# Protein content of SARS-CoV-2-infected human Calu-3 lung cells [1-245 of 7379]

Calu-3 is a human lung adenocarcinoma cell line that expresses the ACE2 receptor and the TMPRSS2 protease SARS-CoV-2 uses to enter cells, so the virus infects it readily. These cells were infected with a Swedish clinical isolate of SARS-CoV-2 and harvested 24 hours later for whole-cell proteomics. The search included the viral proteins as well as the human proteome.

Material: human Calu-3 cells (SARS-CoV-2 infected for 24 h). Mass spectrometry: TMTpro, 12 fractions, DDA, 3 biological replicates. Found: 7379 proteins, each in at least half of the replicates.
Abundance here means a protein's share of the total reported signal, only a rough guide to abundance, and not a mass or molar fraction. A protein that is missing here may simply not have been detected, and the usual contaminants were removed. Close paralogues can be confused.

| Symbol | Protein name | Matched species | Share (ppm) |
| --- | --- | --- | --- |
| PLEC | Plectin | Homo sapiens | 22000 |
| N | Nucleoprotein | Severe acute respiratory syndrome coronavirus 2 | 15000 |
| AHNAK | Neuroblast differentiation-associated protein AHNAK | Homo sapiens | 11000 |
| ANXA2 | Annexin A2 | Homo sapiens | 11000 |
| PKM | Pyruvate kinase PKM | Homo sapiens | 10000 |
| FLNA | Filamin-A | Homo sapiens | 8300 |
| KRT18 | Keratin, type I cytoskeletal 18 | Homo sapiens | 6900 |
| HSPD1 | 60 kDa heat shock protein, mitochondrial | Homo sapiens | 6400 |
| MYH9 | Myosin-9 | Homo sapiens | 6200 |
| S | Spike glycoprotein | Severe acute respiratory syndrome coronavirus 2 | 6000 |
| GAPDH | Glyceraldehyde-3-phosphate dehydrogenase | Homo sapiens | 5500 |
| HSPA1B | Heat shock 70 kDa protein 1B | Homo sapiens | 5500 |
| LMNA | Prelamin-A/C | Homo sapiens | 5200 |
| P4HB | Protein disulfide-isomerase | Homo sapiens | 5100 |
| ANXA4 | Annexin A4 | Homo sapiens | 5000 |
| VIM | Vimentin | Homo sapiens | 5000 |
| HSP90B1 | Endoplasmin | Homo sapiens | 4800 |
| HSPE1 | 10 kDa heat shock protein, mitochondrial | Homo sapiens | 4400 |
| SPTAN1 | Spectrin alpha chain, non-erythrocytic 1 | Homo sapiens | 4400 |
| HSPA5 | Endoplasmic reticulum chaperone BiP | Homo sapiens | 4400 |
| NCL | Nucleolin | Homo sapiens | 4100 |
| H4C1 | Histone H4 | Homo sapiens | 4100 |
| NPM1 | Nucleophosmin | Homo sapiens | 4100 |
| FLNB | Filamin-B | Homo sapiens | 4000 |
| PPIB | Peptidyl-prolyl cis-trans isomerase B | Homo sapiens | 3900 |
| SPTBN1 | Spectrin beta chain, non-erythrocytic 1 | Homo sapiens | 3800 |
| ENO1 | Alpha-enolase | Homo sapiens | 3800 |
| PPIA | Peptidyl-prolyl cis-trans isomerase A | Homo sapiens | 3600 |
| ACTN4 | Alpha-actinin-4 | Homo sapiens | 3600 |
| PGK1 | Phosphoglycerate kinase 1 | Homo sapiens | 3500 |
| HNRNPU | Heterogeneous nuclear ribonucleoprotein U | Homo sapiens | 3400 |
| ALDOA | Fructose-bisphosphate aldolase A | Homo sapiens | 3300 |
| HSP90AB1 | Heat shock protein HSP 90-beta | Homo sapiens | 3200 |
| PRKDC | DNA-dependent protein kinase catalytic subunit | Homo sapiens | 3200 |
| LDHA | L-lactate dehydrogenase A chain | Homo sapiens | 3200 |
| PDIA4 | Protein disulfide-isomerase A4 | Homo sapiens | 3100 |
| MYOF | Myoferlin | Homo sapiens | 3100 |
| FASN | Fatty acid synthase | Homo sapiens | 3100 |
| HSPA8 | Heat shock cognate 71 kDa protein | Homo sapiens | 3000 |
| DYNC1H1 | Cytoplasmic dynein 1 heavy chain 1 | Homo sapiens | 3000 |
| TOP2A | DNA topoisomerase 2-alpha | Homo sapiens | 3000 |
| VDAC1 | Non-selective voltage-gated ion channel VDAC1 | Homo sapiens | 2900 |
| DSP | Desmoplakin | Homo sapiens | 2900 |
| CANX | Calnexin | Homo sapiens | 2800 |
| LRPPRC | Leucine-rich PPR motif-containing protein, mitochondrial | Homo sapiens | 2800 |
| HNRNPA2B1 | Heterogeneous nuclear ribonucleoproteins A2/B1 | Homo sapiens | 2700 |
| VCL | Vinculin | Homo sapiens | 2600 |
| HSPA9 | Stress-70 protein, mitochondrial | Homo sapiens | 2500 |
| HSPA4 | Heat shock 70 kDa protein 4 | Homo sapiens | 2400 |
| TUFM | Elongation factor Tu, mitochondrial | Homo sapiens | 2400 |
| TKT | Transketolase | Homo sapiens | 2300 |
| EZR | Ezrin | Homo sapiens | 2300 |
| XRCC6 | X-ray repair cross-complementing protein 6 | Homo sapiens | 2200 |
| EEF2 | Elongation factor 2 | Homo sapiens | 2200 |
| XRCC5 | X-ray repair cross-complementing protein 5 | Homo sapiens | 2200 |
| HNRNPM | Heterogeneous nuclear ribonucleoprotein M | Homo sapiens | 2200 |
| ANXA1 | Annexin A1 | Homo sapiens | 2200 |
| PRDX1 | Peroxiredoxin-1 | Homo sapiens | 2100 |
| NONO | Non-POU domain-containing octamer-binding protein | Homo sapiens | 2100 |
| ATP5F1A | ATP synthase F(1) complex subunit alpha, mitochondrial | Homo sapiens | 2100 |
| HSP90AA1 | Heat shock protein HSP 90-alpha | Homo sapiens | 2100 |
| TPI1 | Triosephosphate isomerase | Homo sapiens | 2000 |
| PDIA3 | Protein disulfide-isomerase A3 | Homo sapiens | 2000 |
| rep | Replicase polyprotein 1ab | Severe acute respiratory syndrome coronavirus 2 | 1900 |
| CALR | Calreticulin | Homo sapiens | 1900 |
| KTN1 | Kinectin | Homo sapiens | 1900 |
| RPN1 | Dolichyl-diphosphooligosaccharide--protein glycosyltransferase subunit 1 | Homo sapiens | 1900 |
| RPS2 | Small ribosomal subunit protein uS5 | Homo sapiens | 1900 |
| LDHB | L-lactate dehydrogenase B chain | Homo sapiens | 1900 |
| GOT2 | Aspartate aminotransferase, mitochondrial | Homo sapiens | 1900 |
| CLTC | Clathrin heavy chain 1 | Homo sapiens | 1900 |
| PFN1 | Profilin-1 | Homo sapiens | 1900 |
| EPPK1 | Epiplakin | Homo sapiens | 1900 |
| CCT5 | T-complex protein 1 subunit epsilon | Homo sapiens | 1900 |
| STIP1 | Stress-induced-phosphoprotein 1 | Homo sapiens | 1900 |
| RPS3A | Small ribosomal subunit protein eS1 | Homo sapiens | 1900 |
| IQGAP1 | Ras GTPase-activating-like protein IQGAP1 | Homo sapiens | 1800 |
| SLC25A3 | Solute carrier family 25 member 3 | Homo sapiens | 1800 |
| LMNB1 | Lamin-B1 | Homo sapiens | 1800 |
| CCT8 | T-complex protein 1 subunit theta | Homo sapiens | 1800 |
| SFPQ | Splicing factor, proline- and glutamine-rich | Homo sapiens | 1700 |
| TALDO1 | Transaldolase | Homo sapiens | 1700 |
| ATP5F1B | ATP synthase F(1) complex subunit beta, mitochondrial | Homo sapiens | 1700 |
| HADHA | Trifunctional enzyme subunit alpha, mitochondrial | Homo sapiens | 1600 |
| HSD17B4 | Peroxisomal multifunctional enzyme type 2 | Homo sapiens | 1600 |
| CCT7 | T-complex protein 1 subunit eta | Homo sapiens | 1600 |
| BCAP31 | B-cell receptor-associated protein 31 | Homo sapiens | 1600 |
| HNRNPA1 | Heterogeneous nuclear ribonucleoprotein A1 | Homo sapiens | 1600 |
| ITGB1 | Integrin beta-1 | Homo sapiens | 1500 |
| HNRNPK | Heterogeneous nuclear ribonucleoprotein K | Homo sapiens | 1500 |
| VDAC2 | Non-selective voltage-gated ion channel VDAC2 | Homo sapiens | 1500 |
| PARP1 | Poly [ADP-ribose] polymerase 1 | Homo sapiens | 1500 |
| EEF1G | Elongation factor 1-gamma | Homo sapiens | 1500 |
| GANAB | Neutral alpha-glucosidase AB | Homo sapiens | 1400 |
| RPL4 | Large ribosomal subunit protein uL4 | Homo sapiens | 1400 |
| JUP | Junction plakoglobin | Homo sapiens | 1400 |
| DHX9 | ATP-dependent RNA helicase A | Homo sapiens | 1400 |
| ERBB2 | Receptor tyrosine-protein kinase erbB-2 | Homo sapiens | 1400 |
| RPL6 | Large ribosomal subunit protein eL6 | Homo sapiens | 1300 |
| VCP | Transitional endoplasmic reticulum ATPase | Homo sapiens | 1300 |
| CCT2 | T-complex protein 1 subunit beta | Homo sapiens | 1300 |
| ATP1A1 | Sodium/potassium-transporting ATPase subunit alpha-1 | Homo sapiens | 1300 |
| SF3B1 | Splicing factor 3B subunit 1 | Homo sapiens | 1300 |
| TOP1 | DNA topoisomerase 1 | Homo sapiens | 1300 |
| TPR | Nucleoprotein TPR | Homo sapiens | 1300 |
| PRKCSH | Glucosidase 2 subunit beta | Homo sapiens | 1300 |
| ILF3 | Interleukin enhancer-binding factor 3 | Homo sapiens | 1300 |
| MATR3 | Matrin-3 | Homo sapiens | 1300 |
| ACTN1 | Alpha-actinin-1 | Homo sapiens | 1200 |
| UBA1 | Ubiquitin-like modifier-activating enzyme 1 | Homo sapiens | 1200 |
| DDX21 | Nucleolar RNA helicase 2 | Homo sapiens | 1200 |
| PDIA6 | Protein disulfide-isomerase A6 | Homo sapiens | 1200 |
| LASP1 | LIM and SH3 domain protein 1 | Homo sapiens | 1200 |
| RPS4X | Small ribosomal subunit protein eS4, X isoform | Homo sapiens | 1200 |
| RPL7 | Large ribosomal subunit protein uL30 | Homo sapiens | 1200 |
| HNRNPL | Heterogeneous nuclear ribonucleoprotein L | Homo sapiens | 1200 |
| MYO6 | Unconventional myosin-VI | Homo sapiens | 1200 |
| CCT3 | T-complex protein 1 subunit gamma | Homo sapiens | 1200 |
| ACADVL | Very long-chain specific acyl-CoA dehydrogenase, mitochondrial | Homo sapiens | 1200 |
| RALY | RNA-binding protein Raly | Homo sapiens | 1200 |
| CKAP4 | Cytoskeleton-associated protein 4 | Homo sapiens | 1200 |
| RPS11 | Small ribosomal subunit protein uS17 | Homo sapiens | 1200 |
| RPS3 | Small ribosomal subunit protein uS3 | Homo sapiens | 1200 |
| HNRNPA3 | Heterogeneous nuclear ribonucleoprotein A3 | Homo sapiens | 1200 |
| MDH2 | Malate dehydrogenase, mitochondrial | Homo sapiens | 1200 |
| ATP2A2 | Sarcoplasmic/endoplasmic reticulum calcium ATPase 2 | Homo sapiens | 1200 |
| EPRS1 | Bifunctional glutamate/proline--tRNA ligase | Homo sapiens | 1200 |
| HNRNPF | Heterogeneous nuclear ribonucleoprotein F | Homo sapiens | 1200 |
| RTN4 | Reticulon-4 | Homo sapiens | 1100 |
| PPL | Periplakin | Homo sapiens | 1100 |
| SNRNP200 | U5 small nuclear ribonucleoprotein 200 kDa helicase | Homo sapiens | 1100 |
| IMMT | MICOS complex subunit MIC60 | Homo sapiens | 1100 |
| SHMT2 | Serine hydroxymethyltransferase, mitochondrial | Homo sapiens | 1100 |
| RPL10A | Large ribosomal subunit protein uL1 | Homo sapiens | 1100 |
| TRIM28 | Transcription intermediary factor 1-beta | Homo sapiens | 1100 |
| EIF4G1 | Eukaryotic translation initiation factor 4 gamma 1 | Homo sapiens | 1100 |
| RPL3 | Large ribosomal subunit protein uL3 | Homo sapiens | 1100 |
| ANXA5 | Annexin A5 | Homo sapiens | 1100 |
| TCP1 | T-complex protein 1 subunit alpha | Homo sapiens | 1100 |
| ACLY | ATP-citrate synthase | Homo sapiens | 1100 |
| PRPF8 | Pre-mRNA-processing-splicing factor 8 | Homo sapiens | 1100 |
| CS | Citrate synthase, mitochondrial | Homo sapiens | 1100 |
| ETFB | Electron transfer flavoprotein subunit beta | Homo sapiens | 1100 |
| CTTN | Src substrate cortactin | Homo sapiens | 1100 |
| ACACA | Acetyl-CoA carboxylase 1 | Homo sapiens | 1100 |
| HYOU1 | Hypoxia up-regulated protein 1 | Homo sapiens | 1100 |
| MDH1 | Malate dehydrogenase, cytoplasmic | Homo sapiens | 1100 |
| PTMA | Prothymosin alpha | Homo sapiens | 1100 |
| ETFA | Electron transfer flavoprotein subunit alpha, mitochondrial | Homo sapiens | 1100 |
| HNRNPD | Heterogeneous nuclear ribonucleoprotein D0 | Homo sapiens | 1100 |
| RAB7A | Ras-related protein Rab-7a | Homo sapiens | 1100 |
| 3a | ORF3a protein | Severe acute respiratory syndrome coronavirus 2 | 1100 |
| CTNNA1 | Catenin alpha-1 | Homo sapiens | 1000 |
| GPI | Glucose-6-phosphate isomerase | Homo sapiens | 1000 |
| PYGB | Glycogen phosphorylase, brain form | Homo sapiens | 1000 |
| HMGB1 | High mobility group protein B1 | Homo sapiens | 1000 |
| SSB | Lupus La protein | Homo sapiens | 1000 |
| PHB2 | Prohibitin-2 | Homo sapiens | 1000 |
| RAN | GTP-binding nuclear protein Ran | Homo sapiens | 1000 |
| GSTP1 | Glutathione S-transferase P | Homo sapiens | 1000 |
| MACROH2A1 | Core histone macro-H2A.1 | Homo sapiens | 1000 |
| MYH14 | Myosin-14 | Homo sapiens | 990 |
| HMGA1 | High mobility group protein HMG-I/HMG-Y | Homo sapiens | 990 |
| CCT4 | T-complex protein 1 subunit delta | Homo sapiens | 990 |
| TFRC | Transferrin receptor protein 1 | Homo sapiens | 990 |
| TRAP1 | Heat shock protein 75 kDa, mitochondrial | Homo sapiens | 980 |
| RPL5 | Large ribosomal subunit protein uL18 | Homo sapiens | 980 |
| RPL7A | Large ribosomal subunit protein eL8 | Homo sapiens | 980 |
| TFAM | Transcription factor A, mitochondrial | Homo sapiens | 980 |
| YWHAE | 14-3-3 protein epsilon | Homo sapiens | 970 |
| CSE1L | Exportin-2 | Homo sapiens | 970 |
| UGGT1 | UDP-glucose:glycoprotein glucosyltransferase 1 | Homo sapiens | 970 |
| COPA | Coatomer subunit alpha | Homo sapiens | 960 |
| ECH1 | Delta(3,5)-Delta(2,4)-dienoyl-CoA isomerase, mitochondrial | Homo sapiens | 960 |
| CFL1 | Cofilin-1 | Homo sapiens | 950 |
| YWHAZ | 14-3-3 protein zeta/delta | Homo sapiens | 940 |
| RSL1D1 | Ribosomal L1 domain-containing protein 1 | Homo sapiens | 940 |
| SUPT16H | FACT complex subunit SPT16 | Homo sapiens | 930 |
| WDR1 | WD repeat-containing protein 1 | Homo sapiens | 910 |
| PRDX3 | Thioredoxin-dependent peroxide reductase, mitochondrial | Homo sapiens | 910 |
| MVP | Major vault protein | Homo sapiens | 900 |
| LMAN1 | Protein ERGIC-53 | Homo sapiens | 900 |
| PA2G4 | Proliferation-associated protein 2G4 | Homo sapiens | 900 |
| DHX15 | ATP-dependent RNA helicase DHX15 | Homo sapiens | 900 |
| NUMA1 | Nuclear mitotic apparatus protein 1 | Homo sapiens | 890 |
| RARS1 | Arginine--tRNA ligase, cytoplasmic | Homo sapiens | 890 |
| H1-5 | Histone H1.5 | Homo sapiens | 890 |
| TAGLN2 | Transgelin-2 | Homo sapiens | 890 |
| SERPINB2 | Plasminogen activator inhibitor 2 | Homo sapiens | 880 |
| PTBP1 | Polypyrimidine tract-binding protein 1 | Homo sapiens | 870 |
| ESYT1 | Extended synaptotagmin-1 | Homo sapiens | 870 |
| PPA1 | Inorganic pyrophosphatase | Homo sapiens | 870 |
| CORO1C | Coronin-1C | Homo sapiens | 870 |
| NPEPPS | Puromycin-sensitive aminopeptidase | Homo sapiens | 870 |
| ACAA2 | 3-ketoacyl-CoA thiolase, mitochondrial | Homo sapiens | 870 |
| VARS1 | Valine--tRNA ligase | Homo sapiens | 860 |
| 7a | ORF7a protein | Severe acute respiratory syndrome coronavirus 2 | 860 |
| SF3B3 | Splicing factor 3B subunit 3 | Homo sapiens | 860 |
| RPL23A | Large ribosomal subunit protein uL23 | Homo sapiens | 860 |
| SND1 | Staphylococcal nuclease domain-containing protein 1 | Homo sapiens | 860 |
| TMED10 | Transmembrane emp24 domain-containing protein 10 | Homo sapiens | 850 |
| RPS7 | Small ribosomal subunit protein eS7 | Homo sapiens | 850 |
| LBR | Delta(14)-sterol reductase LBR | Homo sapiens | 850 |
| PSMD2 | 26S proteasome non-ATPase regulatory subunit 2 | Homo sapiens | 830 |
| MAP4 | Microtubule-associated protein 4 | Homo sapiens | 830 |
| PFKP | ATP-dependent 6-phosphofructokinase, platelet type | Homo sapiens | 830 |
| CAND1 | Cullin-associated NEDD8-dissociated protein 1 | Homo sapiens | 830 |
| HNRNPA0 | Heterogeneous nuclear ribonucleoprotein A0 | Homo sapiens | 830 |
| CAP1 | Adenylyl cyclase-associated protein 1 | Homo sapiens | 820 |
| ACO2 | Aconitate hydratase, mitochondrial | Homo sapiens | 820 |
| SRSF3 | Serine/arginine-rich splicing factor 3 | Homo sapiens | 810 |
| S100A11 | Protein S100-A11 | Homo sapiens | 810 |
| HSPH1 | Heat shock protein 105 kDa | Homo sapiens | 810 |
| RBM14 | RNA-binding protein 14 | Homo sapiens | 810 |
| UQCRC2 | Cytochrome b-c1 complex subunit 2, mitochondrial | Homo sapiens | 810 |
| MTHFD1 | C-1-tetrahydrofolate synthase, cytoplasmic | Homo sapiens | 800 |
| HNRNPC | Heterogeneous nuclear ribonucleoproteins C1/C2 | Homo sapiens | 800 |
| GCN1 | Stalled ribosome sensor GCN1 | Homo sapiens | 800 |
| MSN | Moesin | Homo sapiens | 800 |
| FH | Fumarate hydratase, mitochondrial | Homo sapiens | 800 |
| LRRC59 | Leucine-rich repeat-containing protein 59 | Homo sapiens | 790 |
| CLIC1 | Chloride intracellular channel protein 1 | Homo sapiens | 790 |
| VDAC3 | Non-selective voltage-gated ion channel VDAC3 | Homo sapiens | 790 |
| KARS1 | Lysine--tRNA ligase | Homo sapiens | 790 |
| KPNB1 | Importin subunit beta-1 | Homo sapiens | 790 |
| RACK1 | Small ribosomal subunit protein RACK1 | Homo sapiens | 790 |
| DDB1 | DNA damage-binding protein 1 | Homo sapiens | 790 |
| PGD | 6-phosphogluconate dehydrogenase, decarboxylating | Homo sapiens | 790 |
| SLC3A2 | Amino acid transporter heavy chain SLC3A2 | Homo sapiens | 780 |
| ATP1B1 | Sodium/potassium-transporting ATPase subunit beta-1 | Homo sapiens | 780 |
| NCEH1 | Neutral cholesterol ester hydrolase 1 | Homo sapiens | 780 |
| DDX3X | ATP-dependent RNA helicase DDX3X | Homo sapiens | 780 |
| RRBP1 | Ribosome-binding protein 1 | Homo sapiens | 770 |
| RANGAP1 | Ran GTPase-activating protein 1 | Homo sapiens | 770 |
| HDGF | Hepatoma-derived growth factor | Homo sapiens | 770 |
| HK1 | Hexokinase-1 | Homo sapiens | 770 |
| PSMD1 | 26S proteasome non-ATPase regulatory subunit 1 | Homo sapiens | 770 |
| ALDH1A3 | Retinaldehyde dehydrogenase 3 | Homo sapiens | 770 |
| UQCRC1 | Cytochrome b-c1 complex subunit 1, mitochondrial | Homo sapiens | 760 |
| G6PD | Glucose-6-phosphate 1-dehydrogenase | Homo sapiens | 760 |
| SEPTIN9 | Septin-9 | Homo sapiens | 760 |
| LTA4H | Leukotriene A-4 hydrolase | Homo sapiens | 760 |
| RPLP0 | Large ribosomal subunit protein uL10 | Homo sapiens | 760 |
| CCT6A | T-complex protein 1 subunit zeta | Homo sapiens | 760 |
| IDH2 | Isocitrate dehydrogenase [NADP], mitochondrial | Homo sapiens | 760 |

The viral nucleoprotein and spike glycoprotein rank among the most abundant proteins in the lysate, alongside host cytoskeletal scaffolds (plectin, AHNAK, filamins), glycolytic enzymes and chaperones. The large share taken by viral proteins reflects heavy infection of this line by 24 hours. The three replicates are technical repeats of the LC-MS/MS assay, not independent infections.